# Thnsl1, Threonine synthase-like 1, Mus musculus

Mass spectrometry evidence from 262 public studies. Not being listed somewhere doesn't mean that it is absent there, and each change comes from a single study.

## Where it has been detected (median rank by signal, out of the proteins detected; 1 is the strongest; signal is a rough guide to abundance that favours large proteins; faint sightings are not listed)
  sperm	#210 of 4200 (3 studies, 150 to 390)
  thalamus	#1200 of 8800 (1 study)
  subcutaneous adipose tissue	#1400 of 8700 (1 study)
  visceral adipose tissue	#1500 of 8700 (1 study)
  MII oocytes	#1200 of 5200 (3 studies, 1100 to 1600)
  mini-oocytes	#1400 of 6000 (1 study)
  midbrain	#1300 of 5100 (1 study)
  late 1-cell embryo	#1300 of 5200 (2 studies, 1100 to 1500)
  late 2-cell embryo	#1300 of 5200 (2 studies, 1100 to 1500)
  hypothalamus	#1300 of 5000 (8 studies, middle half 1100 to 1700)
  primary neurons	#1800 of 9200 (1 study)
  testis	#1400 of 5200 (9 studies, middle half 1200 to 1800)
  round spermatids	#1500 of 6100 (2 studies, 1400 to 1600)
  MIN6 cells	#1800 of 8300 (1 study)
  8-cell embryo	#1300 of 3900 (2 studies, 1100 to 1400)
  quadriceps muscle	#1300 of 4200 (2 studies, 820 to 1800)
  dentate gyrus	#1400 of 4700 (1 study)
  astrocytes	#1700 of 6800 (2 studies, 1400 to 2000)
  olfactory bulb	#1400 of 4800 (2 studies, 940 to 1900)
  nucleus accumbens	#1500 of 5400 (1 study)
  full-grown oocytes	#1200 of 3200 (2 studies, 1200 to 1300)
  cardiomyocytes	#1700 of 5800 (2 studies, 1600 to 1800)
  cerebral cortex	#1800 of 6300 (11 studies, middle half 1700 to 2500)
  striatum	#1800 of 5400 (8 studies, middle half 1500 to 2300)
  hippocampal neurons	#2100 of 7300 (2 studies, 1400 to 2800)
  1-cell embryo	#1200 of 2500 (1 study)
  prefrontal cortex	#1900 of 5600 (4 studies, 1200 to 2100)
  morula	#1600 of 4300 (2 studies, 1600 to 1700)
  2-cell embryo	#1200 of 2200 (1 study)
  skeletal muscle	#2100 of 6600 (2 studies, 1100 to 3100)
  brain	#1900 of 5600 (37 studies, middle half 1600 to 2400)
  spinal cord	#2000 of 5400 (2 studies, 1600 to 2300)
  cortex	#2100 of 5400 (2 studies, 1800 to 2400)
  oocytes	#1700 of 3600 (4 studies, 1200 to 1800)
  frontal cortex	#2100 of 5400 (2 studies, 2100 to 2200)
  heart left ventricle	#2100 of 5000 (3 studies, 1000 to 2300)
  forebrain	#2600 of 7600 (1 study)
  cultured hippocampal neurons	#2000 of 4400 (1 study)
  hippocampus	#2100 of 4700 (34 studies, middle half 1800 to 2500)
  cortical neurons (Mus musculus with West Nile virus)	#2200 of 4800 (1 study)
  blastocyst	#2200 of 5100 (2 studies, 2000 to 2400)
  pancreatic islets	#2700 of 7200 (4 studies, 1900 to 3200)
  cortical astrocytes	#2600 of 6500 (1 study)
  corpus callosum	#2400 of 5100 (2 studies, 1800 to 3000)
  neural retina	#2700 of 6200 (2 studies, 2500 to 2800)
  ventral tegmental area	#1900 of 3200 (1 study)
  IMG microglial cells	#3100 of 8100 (1 study)
  oocytes and preimplantation embryos	#1800 of 2600 (1 study)
  spermatogonia	#2700 of 5900 (2 studies, 2700 to 2800)
  right atrium	#2700 of 5500 (2 studies, 2100 to 3300)
  left atrium	#2600 of 5300 (2 studies, 2000 to 3300)
  dorsal root ganglion	#3200 of 7900 (3 studies, 1100 to 4800)
  cortical neurons	#2800 of 5800 (6 studies, 2500 to 3600)
  forebrain excitatory neurons	#2500 of 4700 (1 study)
  heart	#2500 of 4700 (16 studies, middle half 2300 to 2800)
  right ventricle	#2600 of 4900 (3 studies, 1900 to 2700)
  intestinal epithelial cells	#3200 of 7300 (1 study)
  left ventricle	#2700 of 4900 (4 studies, 1800 to 2800)
  brown adipose tissue	#2900 of 5300 (6 studies, 1200 to 3400)
  mIMCD-3 cells	#2800 of 5100 (2 studies, 2800 to 2900)
  podocytes	#3500 of 7400 (1 study)
  small intestine	#3400 of 6900 (1 study)
  cerebellum	#3300 of 6300 (6 studies, 1800 to 4000)
  brain endothelial cells	#3100 of 5500 (3 studies, 1400 to 3400)
  NSC-34 cells	#3300 of 6300 (1 study)
  cortico-hippocampal neurons	#2600 of 3800 (1 study)
  thoracic aorta	#3700 of 7900 (1 study)
  microglia	#3500 of 6700 (4 studies, 1200 to 4200)
  embryonic stem cells	#3300 of 5700 (4 studies, 2300 to 4300)
  retina	#3400 of 6100 (5 studies, 1300 to 4200)
  spermatocytes	#3700 of 7000 (1 study)
  lung fibroblasts	#3900 of 7100 (1 study)
  hepatocytes	#3900 of 7100 (2 studies, 3400 to 4500)
  neuroblastoma tumor	#4500 of 8200 (2 studies, 2900 to 6100)
  diaphragm	#3900 of 6100 (1 study)
  spleen	#4700 of 8800 (2 studies, 3600 to 5800)
  liver	#4200 of 7200 (14 studies, middle half 3700 to 4800)
  colon epithelial cells	#4400 of 7700 (1 study)
  kidney	#4100 of 6000 (7 studies, 1600 to 4600)
  pancreas	#4600 of 7400 (2 studies, 4400 to 4800)
  lung	#5200 of 9100 (3 studies, 3400 to 5400)
  sciatic nerve	#4500 of 7100 (2 studies, 4400 to 4600)
  N9 microglia	#4300 of 6300 (1 study)
  MH22a cells	#4400 of 6300 (1 study)
  hepatoma cells	#5100 of 8600 (1 study)
  stomach	#4900 of 7700 (1 study)
  spinal cord macrophages	#5100 of 8400 (1 study)
  embryonic fibroblasts	#5000 of 7500 (2 studies, 4400 to 5600)
  glomeruli	#6700 of 9700 (1 study)

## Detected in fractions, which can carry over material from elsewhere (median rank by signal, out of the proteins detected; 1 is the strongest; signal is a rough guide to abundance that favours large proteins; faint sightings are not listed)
  retina, membranes	#380 of 4200 (1 study)
  brain, mitochondria	#570 of 2400 (3 studies, 540 to 700)
  heart, mitochondria	#760 of 3000 (1 study)
  brain, synaptic vesicles	#860 of 3100 (1 study)
  cerebral cortex, synaptosomes	#1300 of 6400 (2 studies, 1100 to 1500)
  brain, membranes	#1100 of 3900 (3 studies, 850 to 1300)
  hippocampus, synaptosomes	#1400 of 6400 (2 studies, 1200 to 1500)
  brown adipose tissue, mitochondria	#1200 of 4300 (1 study)
  heart left ventricle, soluble fraction	#1500 of 5500 (1 study)
  cerebral cortex, synaptoneurosomes	#2100 of 8600 (1 study)
  striatum, synaptosomes	#2000 of 7800 (1 study)

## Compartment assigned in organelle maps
  mitochondrion	cortical neurons, liver, E14TG2a cells

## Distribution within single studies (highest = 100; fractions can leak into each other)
  brain 100, kidney 40, liver 27
  brain 100, kidney 37, liver 33
  brain 100, heart 65, stomach 21, gonadal adipose tissue 19, down to large intestine 14
  dorsal spinal cord 100, dorsal root ganglion 18, sciatic nerve 16
  olfactory bulb 100, frontal cortex 81, striatum 80, septum 79, down to cerebellum 47
  fractions of 4T1 cells: blebbisomes 100, 2800 g pellet 38, motile vesicles 34, large extracellular vesicles 15, down to small extracellular vesicles 5

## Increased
  4 weeks vs 1 week of age [brain of C57BL/6J mice]: 2× (n=9)
  CD3/CD28 activation for 24 h vs non-stimulated, empty vector [primary CD4+ T cells from mice transduced with an empty vector]: 1.6× (n=4)
  CD3/CD28 activation for 48 h vs non-stimulated, empty vector [primary CD4+ T cells from mice transduced with an empty vector]: 2.5× (n=4)
  CYLD-deficient vs wild-type, day 3 of reprogramming [mouse embryonic fibroblasts and early iPSC colonies during reprogramming with Yamanaka factors]: 2.2× (n=3)
  CYLD-deficient vs wild-type, day 4 of reprogramming [mouse embryonic fibroblasts and early iPSC colonies during reprogramming with Yamanaka factors]: 1.7× (n=3)
  mTOR inhibitor (48 h) vs untreated [mouse E14 embryonic stem cells]: 2.3× (n=3)
  50 nM rapamycin (40 h) vs DMSO in Ctu1 knockout cells [mouse EPP2 pancreatic cancer cells with doxycycline-induced Cas9]: 1.5× (n=5)
  50 nM rapamycin (40 h) vs DMSO in Elp3 knockout cells [mouse EPP2 pancreatic cancer cells with doxycycline-induced Cas9]: 1.6× (n=5)
  4 weeks vs 1 week of age [kidney of C57BL/6J mice]: 2× (n=10)
  NPLC0393 vs no NPLC0393, both with CCl4 [liver of male C57BL/6 mice]: 1.3× (n=3)
  zygotene vs leptotene spermatocytes [sorted male germ cells from mouse testis]: 1.8× (n=3)
  cold (5 °C) vs thermoneutral (30 °C), 3 weeks [subcutaneous white adipose tissue of male C57BL/6J mice]: 1.7× (n=5)

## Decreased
  blastocyst vs full-grown oocyte [blastocysts from C57BL/6J female x PWK/PhJ male mice, cultured in vitro from 8-cell embryos vs full-grown oocytes of C57BL/6J female mice]: 3.4× (n=2)
  high-fat diet vs normal chow diet [interscapular brown adipose tissue of mice]: 1.8× (n=4)
  wild-type C. rodentium-attached cells (6 dpi) vs uninfected [EpCAM+ colonic epithelial cells sorted from distal colon of C57BL/6 mice]: 2× (n=3)
  CRM12 C. rodentium-attached cells (6 dpi) vs uninfected [EpCAM+ colonic epithelial cells sorted from distal colon of C57BL/6 mice]: 1.7× (n=3)
  2i + LIF medium vs serum + LIF medium [46C mouse embryonic stem cells]: 1.7× (n=2)
  Ssbp1 knockout vs control [ultrapure mitochondria isolated from hearts of 17-week-old mice]: 1.6× (n=5)
  heterozygous Chchd10 mutant knock-in vs wild type [heart tissue of mice]: 1.3× (n=4)
  wild-type Citrobacter rodentium infection vs uninfected [intestinal epithelial cells isolated from the colon of mice]: 1.6× (n=2)
  CCl4 vs olive oil control [liver of male C57BL/6 mice]: 1.3× (n=3)
  postnatal day 5 vs day 2 [oocytes isolated from mouse ovaries]: 1.7× (n=6)
  Pkp2 conditional knockout vs control [right ventricle of mice]: 1.4× (n=5)
  Tmem232 knockout vs wild type [sperm from the cauda epididymis of 8-week-old male mice]: 2.1× (n=3)
  human aromatase overexpression (AROM+) vs wild type [testis of 11-month-old male mice]: 2.5× (n=3)
  Mov10l1 conditional knockout vs littermate control [testes of adult mice]: 2.2× (n=5)
  NHWD870 (4 mg/kg, 3 weeks) vs untreated [testis of six-week-old male C57 mice]: 1.5× (n=3)

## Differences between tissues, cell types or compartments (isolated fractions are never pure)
  isolated brain endothelial cells vs full brain tissue [Mus musculus]: 2.6× lower (n=4)
  cerebellum vs frontal cortex [Mus musculus]: 1.6× lower (n=8)
  dorsal spinal cord vs dorsal root ganglia [Mus musculus]: 5.6× higher (n=6)
  kidney vs brain [Mus musculus]: 2.5× lower (n=2)
  kidney vs brain [Mus musculus]: 2.8× lower (n=2)
  liver vs brain [Mus musculus]: 3.7× lower (n=2)
  liver vs brain [Mus musculus]: 3× lower (n=2)